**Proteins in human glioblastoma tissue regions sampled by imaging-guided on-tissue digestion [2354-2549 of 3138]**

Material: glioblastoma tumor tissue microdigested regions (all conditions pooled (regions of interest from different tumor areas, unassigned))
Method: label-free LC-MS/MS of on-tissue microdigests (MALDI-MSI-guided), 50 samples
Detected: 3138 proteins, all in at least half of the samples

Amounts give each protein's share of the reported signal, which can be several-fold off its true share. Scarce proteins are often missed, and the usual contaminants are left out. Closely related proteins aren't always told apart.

2354. BACC1 – BPTF-associated chromatin complex component 1 — 18 ppm, detected in 36 of 50
2355. PHF24 – PHD finger protein 24 — 18 ppm, detected in 28 of 50
2356. EML3 – Echinoderm microtubule-associated protein-like 3 — 18 ppm, detected in 41 of 50
2357. SCYL1 – N-terminal kinase-like protein — 18 ppm, detected in 44 of 50
2358. CPOX – Oxygen-dependent coproporphyrinogen-III oxidase, mitochondrial — 18 ppm, detected in 48 of 50
2359. TXLNA – Alpha-taxilin — 18 ppm, detected in 43 of 50
2360. MYO1F – Unconventional myosin-If — 18 ppm, detected in 35 of 50
2361. PABPN1 – Polyadenylate-binding protein 2 — 18 ppm, detected in 35 of 50
2362. SDSL – Serine dehydratase-like — 18 ppm, detected in 44 of 50
2363. GSTZ1 – Maleylacetoacetate isomerase — 18 ppm, detected in 38 of 50
2364. SYN3 – Synapsin-3 — 18 ppm, detected in 34 of 50
2365. DOCK4 – Dedicator of cytokinesis protein 4 — 18 ppm, detected in 42 of 50
2366. SEC23B – Protein transport protein Sec23B — 18 ppm, detected in 44 of 50
2367. NUCB2 – Nucleobindin-2 — 18 ppm, detected in 37 of 50
2368. MYO9B – Unconventional myosin-IXb — 18 ppm, detected in 41 of 50
2369. VPS52 – Vacuolar protein sorting-associated protein 52 homolog — 18 ppm, detected in 41 of 50
2370. CDH13 – Cadherin-13 — 18 ppm, detected in 39 of 50
2371. ITM2C – Integral membrane protein 2C — 18 ppm, detected in 38 of 50
2372. VWA5A – von Willebrand factor A domain-containing protein 5A — 18 ppm, detected in 35 of 50
2373. VPS53 – Vacuolar protein sorting-associated protein 53 homolog — 18 ppm, detected in 41 of 50
2374. RFTN2 – Raftlin-2 — 18 ppm, detected in 38 of 50
2375. AP3M2 – AP-3 complex subunit mu-2 — 18 ppm, detected in 40 of 50
2376. MPRIP – Myosin phosphatase Rho-interacting protein — 18 ppm, detected in 43 of 50
2377. ACTN2 – Alpha-actinin-2 — 18 ppm, detected in 27 of 50
2378. MACROH2A2 – Core histone macro-H2A.2 — 18 ppm, detected in 40 of 50
2379. NUP98 – Nuclear pore complex protein Nup98-Nup96 — 18 ppm, detected in 37 of 50
2380. PRPF31 – U4/U6 small nuclear ribonucleoprotein Prp31 — 18 ppm, detected in 44 of 50
2381. CARMIL1 – F-actin-uncapping protein LRRC16A — 17 ppm, detected in 45 of 50
2382. ASAP1 – Arf-GAP with SH3 domain, ANK repeat and PH domain-containing protein 1 — 17 ppm, detected in 45 of 50
2383. L3HYPDH – Trans-3-hydroxy-L-proline dehydratase — 17 ppm, detected in 42 of 50
2384. VPS50 – Syndetin — 17 ppm, detected in 37 of 50
2385. PLOD2 – Procollagen-lysine,2-oxoglutarate 5-dioxygenase 2 — 17 ppm, detected in 33 of 50
2386. PRP4K – Serine/threonine-protein kinase PRP4 homolog — 17 ppm, detected in 37 of 50
2387. NUP35 – Nucleoporin NUP35 — 17 ppm, detected in 34 of 50
2388. TAPBP – Tapasin — 17 ppm, detected in 33 of 50
2389. IGHG4 – Immunoglobulin heavy constant gamma 4 — 17 ppm, detected in 28 of 50
2390. SRSF5 – Serine/arginine-rich splicing factor 5 — 17 ppm, detected in 30 of 50
2391. NFIA – Nuclear factor 1 A-type — 17 ppm, detected in 32 of 50
2392. MYL9 – Myosin regulatory light polypeptide 9 — 17 ppm, detected in 33 of 50
2393. NOL3 – Nucleolar protein 3 — 17 ppm, detected in 37 of 50
2394. INPPL1 – Phosphatidylinositol 3,4,5-trisphosphate 5-phosphatase 2 — 17 ppm, detected in 40 of 50
2395. SNRPD3 – Small nuclear ribonucleoprotein Sm D3 — 17 ppm, detected in 33 of 50
2396. SLK – STE20-like serine/threonine-protein kinase — 17 ppm, detected in 41 of 50
2397. FNTA – Protein farnesyltransferase/geranylgeranyltransferase type-1 subunit alpha — 17 ppm, detected in 45 of 50
2398. AGPAT5 – 1-acyl-sn-glycerol-3-phosphate acyltransferase epsilon — 17 ppm, detected in 38 of 50
2399. ARFGEF3 – Brefeldin A-inhibited guanine nucleotide-exchange protein 3 — 17 ppm, detected in 37 of 50
2400. AP3S1 – AP-3 complex subunit sigma-1 — 17 ppm, detected in 43 of 50
2401. MRPS23 – Small ribosomal subunit protein mS23 — 17 ppm, detected in 48 of 50
2402. TPRG1L – Tumor protein p63-regulated gene 1-like protein — 17 ppm, detected in 33 of 50
2403. SCPEP1 – Retinoid-inducible serine carboxypeptidase — 17 ppm, detected in 37 of 50
2404. UBFD1 – Ubiquitin domain-containing protein UBFD1 — 17 ppm, detected in 30 of 50
2405. DNAJB2 – DnaJ homolog subfamily B member 2 — 17 ppm, detected in 40 of 50
2406. REPS1 – RalBP1-associated Eps domain-containing protein 1 — 17 ppm, detected in 48 of 50
2407. GSK3A – Glycogen synthase kinase-3 alpha — 17 ppm, detected in 40 of 50
2408. ZNF326 – DBIRD complex subunit ZNF326 — 17 ppm, detected in 33 of 50
2409. EMC4 – ER membrane protein complex subunit 4 — 17 ppm, detected in 38 of 50
2410. IFIT1 – Antiviral innate immune response effector IFIT1 — 17 ppm, detected in 47 of 50
2411. BPGM – Bisphosphoglycerate mutase — 17 ppm, detected in 29 of 50
2412. SLC6A9 – Sodium- and chloride-dependent glycine transporter 1 — 17 ppm, detected in 37 of 50
2413. PGLYRP2 – N-acetylmuramoyl-L-alanine amidase — 17 ppm, detected in 29 of 50
2414. ARHGEF1 – Rho guanine nucleotide exchange factor 1 — 17 ppm, detected in 42 of 50
2415. PSMB9 – Proteasome subunit beta type-9 — 17 ppm, detected in 36 of 50
2416. H6PD – GDH/6PGL endoplasmic bifunctional protein — 17 ppm, detected in 39 of 50
2417. DMXL2 – DmX-like protein 2 — 17 ppm, detected in 37 of 50
2418. CMBL – Carboxymethylenebutenolidase homolog — 17 ppm, detected in 45 of 50
2419. PRPF3 – U4/U6 small nuclear ribonucleoprotein Prp3 — 17 ppm, detected in 40 of 50
2420. FNBP1 – Formin-binding protein 1 — 17 ppm, detected in 47 of 50
2421. CDK4 – Cyclin-dependent kinase 4 — 17 ppm, detected in 42 of 50
2422. SH3GL3 – Endophilin-A3 — 17 ppm, detected in 29 of 50
2423. FNBP1L – Formin-binding protein 1-like — 17 ppm, detected in 40 of 50
2424. EMC3 – ER membrane protein complex subunit 3 — 17 ppm, detected in 45 of 50
2425. CNTN2 – Contactin-2 — 17 ppm, detected in 30 of 50
2426. PRMT1 – Protein arginine N-methyltransferase 1 — 17 ppm, detected in 35 of 50
2427. SIRT5 – NAD-dependent protein deacylase sirtuin-5, mitochondrial — 17 ppm, detected in 41 of 50
2428. CISD2 – CDGSH iron-sulfur domain-containing protein 2 — 17 ppm, detected in 40 of 50
2429. PHIP – PH-interacting protein — 17 ppm, detected in 33 of 50
2430. ASPSCR1 – Tether containing UBX domain for GLUT4 — 17 ppm, detected in 41 of 50
2431. TACC1 – Transforming acidic coiled-coil-containing protein 1 — 17 ppm, detected in 44 of 50
2432. EMC1 – ER membrane protein complex subunit 1 — 17 ppm, detected in 41 of 50
2433. RAB35 – Ras-related protein Rab-35 — 17 ppm, detected in 33 of 50
2434. CPT1A – Carnitine O-palmitoyltransferase 1, liver isoform — 17 ppm, detected in 40 of 50
2435. SHPK – Sedoheptulokinase — 17 ppm, detected in 38 of 50
2436. NT5DC3 – 5'-nucleotidase domain-containing protein 3 — 17 ppm, detected in 41 of 50
2437. NEO1 – Neogenin — 17 ppm, detected in 38 of 50
2438. MTARC2 – Mitochondrial amidoxime reducing component 2 — 17 ppm, detected in 38 of 50
2439. PPP6C – Serine/threonine-protein phosphatase 6 catalytic subunit — 17 ppm, detected in 43 of 50
2440. TBC1D17 – TBC1 domain family member 17 — 17 ppm, detected in 36 of 50
2441. ACAD8 – Isobutyryl-CoA dehydrogenase, mitochondrial — 17 ppm, detected in 48 of 50
2442. STX5 – Syntaxin-5 — 17 ppm, detected in 44 of 50
2443. TBC1D9B – TBC1 domain family member 9B — 17 ppm, detected in 41 of 50
2444. IGKV4-1 – Immunoglobulin kappa variable 4-1 — 17 ppm, detected in 27 of 50
2445. CCDC50 – Coiled-coil domain-containing protein 50 — 17 ppm, detected in 34 of 50
2446. SNRPD2 – Small nuclear ribonucleoprotein Sm D2 — 16 ppm, detected in 36 of 50
2447. HABP4 – Intracellular hyaluronan-binding protein 4 — 16 ppm, detected in 40 of 50
2448. PCK2 – Phosphoenolpyruvate carboxykinase [GTP], mitochondrial — 16 ppm, detected in 40 of 50
2449. HLA-C – HLA class I histocompatibility antigen, C alpha chain — 16 ppm, detected in 30 of 50
2450. MSI1 – RNA-binding protein Musashi homolog 1 — 16 ppm, detected in 36 of 50
2451. STAB1 – Stabilin-1 — 16 ppm, detected in 40 of 50
2452. AP1S2 – AP-1 complex subunit sigma-2 — 16 ppm, detected in 41 of 50
2453. RBM12 – RNA-binding protein 12 — 16 ppm, detected in 31 of 50
2454. ACSS1 – Acetyl-coenzyme A synthetase 2-like, mitochondrial — 16 ppm, detected in 30 of 50
2455. PDIA5 – Protein disulfide-isomerase A5 — 16 ppm, detected in 36 of 50
2456. NCLN – BOS complex subunit NCLN — 16 ppm, detected in 35 of 50
2457. CLTB – Clathrin light chain B — 16 ppm, detected in 35 of 50
2458. YAP1 – Transcriptional coactivator YAP1 — 16 ppm, detected in 35 of 50
2459. LAMB1 – Laminin subunit beta-1 — 16 ppm, detected in 25 of 50
2460. MADD – MAP kinase-activating death domain protein — 16 ppm, detected in 37 of 50
2461. GTPBP1 – GTP-binding protein 1 — 16 ppm, detected in 45 of 50
2462. IQSEC1 – IQ motif and SEC7 domain-containing protein 1 — 16 ppm, detected in 38 of 50
2463. DCN – Decorin — 16 ppm, detected in 28 of 50
2464. PFKFB2 – 6-phosphofructo-2-kinase/fructose-2,6-bisphosphatase 2 — 16 ppm, detected in 35 of 50
2465. UQCR10 – Cytochrome b-c1 complex subunit 9 — 16 ppm, detected in 28 of 50
2466. STT3A – Dolichyl-diphosphooligosaccharide--protein glycosyltransferase subunit STT3A — 16 ppm, detected in 33 of 50
2467. SEC24D – Protein transport protein Sec24D — 16 ppm, detected in 37 of 50
2468. CAMSAP2 – Calmodulin-regulated spectrin-associated protein 2 — 16 ppm, detected in 39 of 50
2469. GLDC – Glycine dehydrogenase (decarboxylating), mitochondrial — 16 ppm, detected in 32 of 50
2470. SEC24B – Protein transport protein Sec24B — 16 ppm, detected in 42 of 50
2471. HMGCS1 – Hydroxymethylglutaryl-CoA synthase, cytoplasmic — 16 ppm, detected in 28 of 50
2472. SF3A2 – Splicing factor 3A subunit 2 — 16 ppm, detected in 47 of 50
2473. RAB32 – Ras-related protein Rab-32 — 16 ppm, detected in 36 of 50
2474. LYN – Tyrosine-protein kinase Lyn — 16 ppm, detected in 43 of 50
2475. TOMM34 – Mitochondrial import receptor subunit TOM34 — 16 ppm, detected in 37 of 50
2476. S100A8 – Protein S100-A8 — 16 ppm, detected in 34 of 50
2477. CNOT1 – CCR4-NOT transcription complex subunit 1 — 16 ppm, detected in 37 of 50
2478. DTX3L – E3 ubiquitin-protein ligase DTX3L — 16 ppm, detected in 38 of 50
2479. RAB12 – Ras-related protein Rab-12 — 16 ppm, detected in 39 of 50
2480. SLC17A7 – Vesicular glutamate transporter 1 — 16 ppm, detected in 26 of 50
2481. CPLX1 – Complexin-1 — 16 ppm, detected in 35 of 50
2482. TBCE – Tubulin-specific chaperone E — 16 ppm, detected in 47 of 50
2483. SNTB2 – Beta-2-syntrophin — 16 ppm, detected in 49 of 50
2484. NIPSNAP3A – Protein NipSnap homolog 3A — 16 ppm, detected in 34 of 50
2485. ITGB8 – Integrin beta-8 — 16 ppm, detected in 41 of 50
2486. DGKG – Diacylglycerol kinase gamma — 16 ppm, detected in 45 of 50
2487. SPATS2L – SPATS2-like protein — 16 ppm, detected in 41 of 50
2488. GTF2F1 – General transcription factor IIF subunit 1 — 16 ppm, detected in 43 of 50
2489. ARMCX3 – Armadillo repeat-containing X-linked protein 3 — 16 ppm, detected in 39 of 50
2490. FBXO2 – F-box only protein 2 — 16 ppm, detected in 37 of 50
2491. FBLN1 – Fibulin-1 — 16 ppm, detected in 34 of 50
2492. PPAT – Amidophosphoribosyltransferase — 16 ppm, detected in 35 of 50
2493. PGAM2 – Phosphoglycerate mutase 2 — 16 ppm, detected in 28 of 50
2494. PSPH – Phosphoserine phosphatase — 16 ppm, detected in 31 of 50
2495. SLC20A2 – Sodium-dependent phosphate transporter 2 — 16 ppm, detected in 31 of 50
2496. SLC25A46 – Mitochondrial outer membrane protein SLC25A46 — 16 ppm, detected in 45 of 50
2497. IK – Protein Red — 16 ppm, detected in 38 of 50
2498. VPS33A – Vacuolar protein sorting-associated protein 33A — 16 ppm, detected in 45 of 50
2499. ARL1 – ADP-ribosylation factor-like protein 1 — 16 ppm, detected in 41 of 50
2500. CHGB – Secretogranin-1 — 16 ppm, detected in 30 of 50
2501. TMX1 – Thioredoxin-related transmembrane protein 1 — 16 ppm, detected in 42 of 50
2502. CHMP2A – Charged multivesicular body protein 2a — 15 ppm, detected in 37 of 50
2503. NUDT3 – Diphosphoinositol polyphosphate phosphohydrolase 1 — 15 ppm, detected in 31 of 50
2504. TIMM10 – Mitochondrial import inner membrane translocase subunit Tim10 — 15 ppm, detected in 35 of 50
2505. DRG1 – Developmentally-regulated GTP-binding protein 1 — 15 ppm
2506. ITPR1 – Inositol 1,4,5-trisphosphate-gated calcium channel ITPR1 — 15 ppm, detected in 41 of 50
2507. SGPL1 – Sphingosine-1-phosphate lyase 1 — 15 ppm, detected in 36 of 50
2508. NAA10 – N-alpha-acetyltransferase 10 — 15 ppm, detected in 39 of 50
2509. GMPPA – Mannose-1-phosphate guanylyltransferase regulatory subunit alpha — 15 ppm, detected in 36 of 50
2510. TSC2 – Tuberin — 15 ppm, detected in 39 of 50
2511. APBB1IP – Amyloid beta A4 precursor protein-binding family B member 1-interacting protein — 15 ppm, detected in 40 of 50
2512. NDUFB5 – NADH dehydrogenase [ubiquinone] 1 beta subcomplex subunit 5, mitochondrial — 15 ppm, detected in 37 of 50
2513. SCG5 – Neuroendocrine protein 7B2 — 15 ppm, detected in 29 of 50
2514. CLPP – ATP-dependent Clp protease proteolytic subunit, mitochondrial — 15 ppm, detected in 34 of 50
2515. PITHD1 – PITH domain-containing protein 1 — 15 ppm, detected in 36 of 50
2516. DNPH1 – 5-hydroxymethyl-dUMP N-hydrolase — 15 ppm, detected in 35 of 50
2517. ITGB4 – Integrin beta-4 — 15 ppm, detected in 37 of 50
2518. NUFIP2 – FMR1-interacting protein NUFIP2 — 15 ppm, detected in 45 of 50
2519. CAMSAP3 – Calmodulin-regulated spectrin-associated protein 3 — 15 ppm, detected in 27 of 50
2520. SLC27A4 – Long-chain fatty acid transport protein 4 — 15 ppm, detected in 36 of 50
2521. SYNPO2 – Synaptopodin-2 — 15 ppm, detected in 26 of 50
2522. FAM120C – Constitutive coactivator of PPAR-gamma-like protein 2 — 15 ppm, detected in 37 of 50
2523. GDAP1L1 – Ganglioside-induced differentiation-associated protein 1-like 1 — 15 ppm, detected in 36 of 50
2524. ANXA11 – Annexin A11 — 15 ppm, detected in 43 of 50
2525. NIT1 – Deaminated glutathione amidase — 15 ppm, detected in 28 of 50
2526. THBS1 – Thrombospondin-1 — 15 ppm, detected in 44 of 50
2527. RASAL1 – RasGAP-activating-like protein 1 — 15 ppm, detected in 27 of 50
2528. EVL – Ena/VASP-like protein — 15 ppm, detected in 40 of 50
2529. EIF4G3 – Eukaryotic translation initiation factor 4 gamma 3 — 15 ppm, detected in 46 of 50
2530. COPG2 – Coatomer subunit gamma-2 — 15 ppm, detected in 39 of 50
2531. PYCR3 – Pyrroline-5-carboxylate reductase 3 — 15 ppm, detected in 44 of 50
2532. CAMKK1 – Calcium/calmodulin-dependent protein kinase kinase 1 — 15 ppm, detected in 28 of 50
2533. CTSG – Cathepsin G — 15 ppm, detected in 29 of 50
2534. C5 – Complement C5 — 15 ppm, detected in 45 of 50
2535. PSME3 – Proteasome activator complex subunit 3 — 15 ppm, detected in 36 of 50
2536. AGAP3 – Arf-GAP with GTPase, ANK repeat and PH domain-containing protein 3 — 15 ppm, detected in 36 of 50
2537. MCM4 – DNA replication licensing factor MCM4 — 15 ppm, detected in 32 of 50
2538. LXN – Latexin — 15 ppm, detected in 39 of 50
2539. ACOT8 – Acyl-coenzyme A thioesterase 8 — 15 ppm, detected in 41 of 50
2540. PTPRN – Receptor-type tyrosine-protein phosphatase-like N — 15 ppm, detected in 29 of 50
2541. SOX9/SOX10 – Transcription factor SOX-9 — 15 ppm, detected in 39 of 50
2542. RAB11FIP5 – Rab11 family-interacting protein 5 — 15 ppm, detected in 38 of 50
2543. KRAS – GTPase KRas — 15 ppm, detected in 36 of 50
2544. CLCC1 – Chloride channel CLIC-like protein 1 — 15 ppm, detected in 47 of 50
2545. EMC2 – ER membrane protein complex subunit 2 — 15 ppm, detected in 38 of 50
2546. STK4 – Serine/threonine-protein kinase 4 — 15 ppm, detected in 32 of 50
2547. ADSL – Adenylosuccinate lyase — 15 ppm, detected in 30 of 50
2548. CARM1 – Histone-arginine methyltransferase CARM1 — 14 ppm, detected in 29 of 50
2549. FBP1 – Fructose-1,6-bisphosphatase 1 — 14 ppm, detected in 31 of 50